# TG 51:5

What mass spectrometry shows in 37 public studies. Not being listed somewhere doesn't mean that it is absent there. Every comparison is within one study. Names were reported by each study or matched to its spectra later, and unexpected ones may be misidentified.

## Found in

blood plasma (Homo sapiens)	10 studies
blood serum (Homo sapiens)	3 studies
sciatic nerve (Mus musculus)	3 studies
blood plasma (Rattus norvegicus)	3 studies
subcutaneous adipose tissue (Homo sapiens)	2 studies
liver (Homo sapiens)	2 studies
blood plasma (Mus musculus)	2 studies
liver (Mus musculus)	2 studies
skeletal muscle (Mus musculus)	2 studies
bulb (Allium sativum)	1 study
fruit (Fragaria x ananassa)	1 study
visceral adipose tissue (Homo sapiens)	1 study
A375 cells (Homo sapiens)	1 study
aortic valve (Homo sapiens)	1 study
Hep3B cells (Homo sapiens)	1 study
juvenile whole animal (Metacarcinus magister)	1 study
dorsal root ganglion (Mus musculus)	1 study
epididymal adipose tissue (Mus musculus)	1 study
cecum (Mus musculus)	1 study
cecum (Mus musculus with Bacteroides thetaiotaomicron)	1 study
kidney (Mus musculus)	1 study
MC38 tumor (Mus musculus)	1 study
visceral adipose tissue (Mus musculus)	1 study
feces (Mus musculus)	1 study
leaf (Ocimum basilicum)	1 study
supraspinatus muscle (Rattus norvegicus)	1 study
blood serum (Rattus norvegicus)	1 study
lung (Rattus norvegicus)	1 study
liver (Rattus norvegicus)	1 study
fruit (Solanum lycopersicum)	1 study

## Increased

calcific vs mildly diseased section — tricuspid aortic valve tissue from female patients with fibro-calcific aortic valve disease — 2.2× (n=6)
calcific vs mildly diseased section — bicuspid aortic valve tissue from male patients with fibro-calcific aortic valve disease — 3.2× (n=4)
db/db diabetic vs db/m control — blood plasma of mice — 2.1× (n=5)
4 h vs 0 h after a gamma-linolenic acid (borage oil) meal — blood plasma of healthy adult volunteers — 2.5× (n=22)
4 h after GLA fat meal vs baseline — blood plasma of healthy adult volunteers — 4.4× (n=22)
4 h vs 0 h after gamma-linolenic acid fat meal — blood plasma of healthy adult humans — 4.5× (n=22)
4 h after GLA-rich borage oil meal vs before the meal — blood plasma of healthy adults — 4.4× (n=22)
high-fat diet vs control diet, at 16 weeks — dorsal root ganglia of male C57BL/6 mice — 4.2× (n=10)
high-fat diet vs control diet, at 24 weeks — dorsal root ganglia of male C57BL/6 mice — 2× (n=10)
obese vs lean, subcutaneous depot — subcutaneous white adipose tissue pools from humans — 2.7× (n=3)
obese vs lean, visceral depot — visceral white adipose tissue pools from humans — 1.7× (n=3)

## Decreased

lauric acid-rich diet vs normal chow, both with vehicle — plasma of female mice with experimental autoimmune encephalomyelitis — 12× (n=9)
high-fat diet vs low-fat control diet, before meal — blood plasma of rats fed a high-fat diet vs blood plasma of rats fed a low-fat control diet — 2.3× (n=10)
high-fat diet vs low-fat control diet, after meal — blood plasma of rats fed a high-fat diet vs blood plasma of rats fed a low-fat control diet — 2.4× (n=10)
diet reversal to 10% fat vs continued high-fat diet, at 24 weeks — dorsal root ganglia of male C57BL/6 mice — 3.9× (n=10)
diet reversal to 10% fat vs continued high-fat diet, both with streptozotocin, at 24 weeks — dorsal root ganglia of male C57BL/6 mice — 2.4× (n=10)
aged (112 weeks) vs young (8 weeks) — liver of male C57BL/6J mice — 1.7× (n=5)
high fat diet vs control diet — visceral adipose tissue of C57BL/6 mice bearing MC38 tumors — 3.1× (n=5)